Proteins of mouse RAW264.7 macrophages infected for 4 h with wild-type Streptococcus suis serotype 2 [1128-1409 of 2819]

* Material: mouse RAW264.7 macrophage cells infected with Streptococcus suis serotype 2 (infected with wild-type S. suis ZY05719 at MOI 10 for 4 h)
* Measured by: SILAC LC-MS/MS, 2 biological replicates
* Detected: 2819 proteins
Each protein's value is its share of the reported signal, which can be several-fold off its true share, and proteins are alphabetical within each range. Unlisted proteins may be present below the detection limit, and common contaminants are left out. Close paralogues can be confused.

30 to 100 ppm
* Aacs, Acetoacetyl-CoA synthetase
* Abcf1, ATP-binding cassette sub-family F member 1
* Abr, Active breakpoint cluster region-related protein
* Acadm, Medium-chain specific acyl-CoA dehydrogenase, mitochondrial
* Aco1, Cytoplasmic aconitate hydratase
* Adprh, ADP-ribosylhydrolase ARH1
* Ahcyl2, Putative adenosylhomocysteinase 3
* Aimp2, Aminoacyl tRNA synthase complex-interacting multifunctional protein 2
* Aip, AH receptor-interacting protein
* Akt2, RAC-beta serine/threonine-protein kinase
* Anpep, Aminopeptidase N
* Anxa3, Annexin A3
* Anxa7, Annexin A7
* Ap1b1, AP-1 complex subunit beta-1
* Ap1m1, AP-1 complex subunit mu-1
* Ap2m1, AP-2 complex subunit mu
* Apc2, Adenomatous polyposis coli protein 2
* Apobr, Apolipoprotein B receptor
* Arfgap2, ADP-ribosylation factor GTPase-activating protein 2
* Arhgap1, Rho GTPase-activating protein 1
* Arhgap45, Rho GTPase-activating protein 45
* Arhgef2, Rho guanine nucleotide exchange factor 2
* Arl8a, ADP-ribosylation factor-like protein 8A
* Atl3, Atlastin-3
* Atp2b2, Plasma membrane calcium-transporting ATPase 2
* Atp5mg, ATP synthase F(0) complex subunit g, mitochondrial
* Atp6v1d, V-type proton ATPase subunit D
* Atxn10, Ataxin-10
* Bag2, BAG family molecular chaperone regulator 2
* Bpnt1, 3'(2'),5'-bisphosphate nucleotidase 1
* Brcc3, Lys-63-specific deubiquitinase BRCC36
* Brk1, Protein BRICK1
* Btk, Tyrosine-protein kinase BTK
* Cadm1, Cell adhesion molecule 1
* Camk1, Calcium/calmodulin-dependent protein kinase type 1
* Ccar2, Cell cycle and apoptosis regulator protein 2
* Ccdc9, Coiled-coil domain-containing protein 9
* Cd74, H-2 class II histocompatibility antigen gamma chain
* Cdc5l, Cell division cycle 5-like protein
* Cers2, Ceramide synthase 2
* Chordc1, Cysteine and histidine-rich domain-containing protein 1
* Cisd1, CDGSH iron-sulfur domain-containing protein 1
* Cluh, Clustered mitochondria protein homolog
* Cnot1, CCR4-NOT transcription complex subunit 1
* Cnot9, CCR4-NOT transcription complex subunit 9
* Col6a6, Collagen alpha-6(VI) chain
* Cope, Coatomer subunit epsilon
* Cops2, COP9 signalosome complex subunit 2
* Cops3, COP9 signalosome complex subunit 3
* Cops7a, COP9 signalosome complex subunit 7a
* COX2, Cytochrome c oxidase subunit 2
* Crnkl1, Crooked neck-like protein 1
* Csk, Tyrosine-protein kinase CSK
* Csnk1a1, Casein kinase I isoform alpha
* Cst3, Cystatin-C
* Ctbp2, C-terminal-binding protein 2
* Ctnnd1, Catenin delta-1
* Cxcl2, C-X-C motif chemokine 2
* Dck, Deoxycytidine kinase
* Dctn1, Dynactin subunit 1
* Dcun1d1, DCN1-like protein 1
* Ddx39a, ATP-dependent RNA helicase DDX39A
* Ddx52, Probable ATP-dependent RNA helicase DDX52
* Dhrs9, Dehydrogenase/reductase SDR family member 9
* Dis3l2, DIS3-like exonuclease 2
* Dnah12, Dynein axonemal heavy chain 12
* Dnah8, Dynein axonemal heavy chain 8
* Dnajc3, DnaJ homolog subfamily C member 3
* Drg1, Developmentally-regulated GTP-binding protein 1
* Dusp3, Dual specificity protein phosphatase 3
* Dut, Deoxyuridine 5'-triphosphate nucleotidohydrolase
* Eci1, Enoyl-CoA delta isomerase 1, mitochondrial
* Ecpas, Proteasome adapter and scaffold protein ECM29
* Edc4, Enhancer of mRNA-decapping protein 4
* Eif2b1, Translation initiation factor eIF2B subunit alpha
* Epb41, Protein 4.1
* Epb41l2, Band 4.1-like protein 2
* Erlin1/Erlin2, Erlin-1
* FAM120A, Constitutive coactivator of PPAR-gamma-like protein 1
* Fis1, Mitochondrial fission 1 protein
* Fkbp1a, Peptidyl-prolyl cis-trans isomerase FKBP1A
* Flii, Protein flightless-1 homolog
* Fnbp1, Formin-binding protein 1
* Fnbp1l, Formin-binding protein 1-like
* Frg1, Protein FRG1
* FRRS1, Ferric-chelate reductase 1
* Fubp3, Far upstream element (FUSE) binding protein 3
* Gabarapl2, Gamma-aminobutyric acid receptor-associated protein-like 2
* Galnt11, Polypeptide N-acetylgalactosaminyltransferase 11
* Gatd3, Glutamine amidotransferase-like class 1 domain-containing protein 3, mitochondrial
* Gba1, Lysosomal acid glucosylceramidase
* Get3, ATPase GET3
* Glo1, Lactoylglutathione lyase
* Gmds, GDP-mannose 4,6 dehydratase
* Gng12, Guanine nucleotide-binding protein G(I)/G(S)/G(O) subunit gamma-12
* Gnpda1, Glucosamine-6-phosphate deaminase 1
* Gps1, COP9 signalosome complex subunit 1
* Gripap1, GRIP1-associated protein 1
* H2-L/H2-D1, H-2 class I histocompatibility antigen, L-D alpha chain
* Hck, Tyrosine-protein kinase HCK
* Hdac1, Histone deacetylase 1
* Hexa, Beta-hexosaminidase subunit alpha
* Hmgcs1, Hydroxymethylglutaryl-CoA synthase, cytoplasmic
* Hnrnpdl, Heterogeneous nuclear ribonucleoprotein D-like
* Hnrnpul1, Heterogeneous nuclear ribonucleoprotein U-like protein 1
* Hnrnpul2, Heterogeneous nuclear ribonucleoprotein U-like protein 2
* Hpcal1, Hippocalcin-like protein 1
* Hsd17b10, 3-hydroxyacyl-CoA dehydrogenase type-2
* Hsd17b11/Hsd17b13, Estradiol 17-beta-dehydrogenase 11
* Hsd17b4, Peroxisomal multifunctional enzyme type 2
* Ifi207, AI607873 protein
* Ipo4, Importin-4
* Isoc1, Isochorismatase domain-containing protein 1
* Itpa, Inosine triphosphate pyrophosphatase
* Junb, Transcription factor JunB
* Kifc1, Kinesin-like protein KIFC1
* Ktn1, Kinectin
* Lactb, Serine beta-lactamase-like protein LACTB, mitochondrial
* Lamp2, Lysosome-associated membrane glycoprotein 2
* Lamtor1, Ragulator complex protein LAMTOR1
* Larp4, La-related protein 4
* Letm1, Mitochondrial proton/calcium exchanger protein
* Lilrb4a, Leukocyte immunoglobulin-like receptor subfamily B member 4A
* Lipa, Lysosomal acid lipase/cholesteryl ester hydrolase
* Lman1, Protein ERGIC-53
* Lrrc47, Leucine-rich repeat-containing protein 47
* Lsm6, U6 snRNA-associated Sm-like protein LSm6
* Lss, Lanosterol synthase
* Lypla2, Acyl-protein thioesterase 2
* Mad2l1, Mitotic spindle assembly checkpoint protein MAD2A
* Map2k3, Dual specificity mitogen-activated protein kinase kinase 3
* Map3k9, Mitogen-activated protein kinase kinase kinase 9
* Mapk3, Mitogen-activated protein kinase 3
* Mcl1, Induced myeloid leukemia cell differentiation protein Mcl-1 homolog
* Mcmbp, Mini-chromosome maintenance complex-binding protein
* Mecr, Enoyl-[acyl-carrier-protein] reductase, mitochondrial
* Metap2, Methionine aminopeptidase 2
* Mix23, Protein MIX23
* Mndal, Myeloid cell nuclear differentiation antigen-like protein
* Mon2, Protein MON2 homolog
* Mpst, 3-mercaptopyruvate sulfurtransferase
* Mrpl23, Large ribosomal subunit protein uL23m
* Mtx1, Metaxin-1
* Myh4/Myh1/Myh2/…, Myosin-4
* Myl12b/Myl9, Myosin regulatory light chain 12B
* Myo1b, Unconventional myosin-Ib
* Napg, Gamma-soluble NSF attachment protein
* Nat10, RNA cytidine acetyltransferase
* Nckap1l, Nck-associated protein 1-like
* Ndrg2, Protein NDRG2
* Ndufa12, NADH dehydrogenase [ubiquinone] 1 alpha subcomplex subunit 12
* Ndufb5, NADH dehydrogenase [ubiquinone] 1 beta subcomplex subunit 5, mitochondrial
* Ndufs3, NADH dehydrogenase [ubiquinone] iron-sulfur protein 3, mitochondrial
* Ndufv2, NADH dehydrogenase [ubiquinone] flavoprotein 2, mitochondrial
* Nifk, MKI67 FHA domain-interacting nucleolar phosphoprotein
* Nob1, RNA-binding protein NOB1
* Nomo1, BOS complex subunit NOMO1
* Nop16, Nucleolar protein 16
* Nosip, Nitric oxide synthase-interacting protein
* Nploc4, Nuclear protein localization protein 4 homolog
* Nqo2, Ribosyldihydronicotinamide dehydrogenase [quinone]
* Nras, GTPase NRas
* Nrdc, Nardilysin
* Nrp2, Neuropilin-2
* Nt5c2, Cytosolic purine 5'-nucleotidase
* Nub1, NEDD8 ultimate buster 1
* Nucb1, Nucleobindin-1
* Nudcd2, NudC domain-containing protein 2
* Nxf1, Nuclear RNA export factor 1
* Or2ag13, Olfactory receptor 695
* Oxsr1, Serine/threonine-protein kinase OSR1
* Pacsin2, Protein kinase C and casein kinase substrate in neurons protein 2
* Pam16, Mitochondrial import inner membrane translocase subunit TIM16
* Pbdc1, Protein PBDC1
* Pcca, Propionyl-CoA carboxylase alpha chain, mitochondrial
* Pclo, Protein piccolo
* Pdcd5, Programmed cell death protein 5
* Pdcd6, Programmed cell death protein 6
* Pde4dip, Myomegalin
* Pdha1, Pyruvate dehydrogenase E1 component subunit alpha, somatic form, mitochondrial
* Pepd, Xaa-Pro dipeptidase
* Pes1, Pescadillo homolog
* Pfdn5, Prefoldin subunit 5
* Pfkm, ATP-dependent 6-phosphofructokinase, muscle type
* Pgam5, Serine/threonine-protein phosphatase PGAM5, mitochondrial
* Pgrmc2, Membrane-associated progesterone receptor component 2
* Plcg2, 1-phosphatidylinositol 4,5-bisphosphate phosphodiesterase gamma-2
* Pld4, 5'-3' exonuclease PLD4
* Plpbp, Pyridoxal phosphate homeostasis protein
* Pmvk, Phosphomevalonate kinase
* Ppfia3, Liprin-alpha-3
* Ppih, Peptidyl-prolyl cis-trans isomerase H
* Prkar1a, cAMP-dependent protein kinase type I-alpha regulatory subunit
* Prpf31, U4/U6 small nuclear ribonucleoprotein Prp31
* Prps2, Ribose-phosphate pyrophosphokinase 2
* Psmb10, Proteasome subunit beta type-10
* Pspc1, Paraspeckle component 1
* Ptk2b, Protein-tyrosine kinase 2-beta
* Ptrh2, Peptidyl-tRNA hydrolase 2, mitochondrial
* Pum3, Pumilio homolog 3
* Pura, Transcriptional activator protein Pur-alpha
* Purb, Transcriptional regulator protein Pur-beta
* Pus7, Pseudouridylate synthase 7 homolog
* Pycr3, Pyrroline-5-carboxylate reductase 3
* Qdpr, Dihydropteridine reductase
* QNG1, Queuosine 5'-phosphate N-glycosylase/hydrolase
* Rab21, Ras-related protein Rab-21
* Rab31, Ras-related protein Rab-31
* Rab5a, Ras-related protein Rab-5A
* Rab6b/Rab6a, Ras-related protein Rab-6B
* Rab8a, Ras-related protein Rab-8A
* Ralb, Ras-related protein Ral-B
* Raly, RNA-binding protein Raly
* Raver1, Ribonucleoprotein PTB-binding 1
* Rbbp4, Histone-binding protein RBBP4
* Rbm14, RNA-binding protein 14
* Rbm8a, RNA-binding protein 8A
* Rbmxl1/Rbmx, RNA binding motif protein, X-linked-like-1
* Rdh11, Retinol dehydrogenase 11
* Rfc4, Replication factor C subunit 4
* Ripk3, Receptor-interacting serine/threonine-protein kinase 3
* Rnmt, mRNA cap guanine-N(7) methyltransferase
* Rpl22l1, Ribosomal protein eL22-like 1
* Rtn3, Reticulon-3
* Rufy3, Protein RUFY3
* Sbds, Ribosome maturation protein SBDS
* Scamp2, Secretory carrier-associated membrane protein 2
* Scpep1, Retinoid-inducible serine carboxypeptidase
* Sdf2l1, Stromal cell-derived factor 2-like protein 1
* Sec13, Protein SEC13 homolog
* Sec61a1, Protein transport protein Sec61 subunit alpha isoform 1
* Sfxn1, Sideroflexin-1
* Sgta, Small glutamine-rich tetratricopeptide repeat-containing protein alpha
* Skic8, Superkiller complex protein 8
* Skp1, S-phase kinase-associated protein 1
* Slc25a1, Tricarboxylate transport protein, mitochondrial
* Slc6a6, Sodium- and chloride-dependent taurine transporter
* Slk, STE20-like serine/threonine-protein kinase
* Smarca4, SWI/SNF-related matrix-associated actin-dependent regulator of chromatin subfamily A member 4
* Snrpc, U1 small nuclear ribonucleoprotein C
* Snx6, Sorting nexin-6
* Spata31h1, SPATA31 subfamily H member 1
* Sptan1, Spectrin alpha chain, non-erythrocytic 1
* Srp14, Signal recognition particle 14 kDa protein
* Ssr4, Translocon-associated protein subunit delta
* Stap1, Signal-transducing adaptor protein 1
* Stx12, Syntaxin-12
* Stxbp2, Syntaxin-binding protein 2
* Tbc1d15, TBC1 domain family member 15
* Tcirg1, V-type proton ATPase subunit a
* Thumpd1, THUMP domain-containing protein 1
* Thyn1, Thymocyte nuclear protein 1
* Tial1, Nucleolysin TIAR
* Timm13, Mitochondrial import inner membrane translocase subunit Tim13
* Timm50, Mitochondrial import inner membrane translocase subunit TIM50
* Tiprl, TIP41-like protein
* Tmod3, Tropomodulin-3
* Tollip, Toll-interacting protein
* Tomm34, Mitochondrial import receptor subunit TOM34
* Tomm70, Mitochondrial import receptor subunit TOM70
* Top1, DNA topoisomerase 1
* Tra2b, Transformer-2 protein homolog beta
* Ttc27, Tetratricopeptide repeat protein 27
* Tubb2b, Tubulin beta-2B chain
* Twf1, Twinfilin-1
* Txlna, Alpha-taxilin
* Txndc17, Thioredoxin domain-containing protein 17
* Uap1l1, UDP-N-acetylhexosamine pyrophosphorylase-like protein 1
* Ube2c, Ubiquitin-conjugating enzyme E2 C
* Ubl4a, Ubiquitin-like protein 4A
* Ubqln1, Ubiquilin-1
* Ubqln2, Ubiquilin-2
* Ufl1, E3 UFM1-protein ligase 1
* Uqcr10, Cytochrome b-c1 complex subunit 9
* Usp39, Ubiquitin carboxyl-terminal hydrolase 39
* Vav1, Proto-oncogene vav
* Vrk1, Serine/threonine-protein kinase VRK1
* Wipf1, WAS/WASL-interacting protein family member 1
* Xirp2, Xin actin-binding repeat-containing protein 2
* Yme1l1, ATP-dependent zinc metalloprotease YME1L1
* Ythdf1, YTH domain-containing family protein 1
* Zfhx3/Zfhx4, Zinc finger homeobox protein 3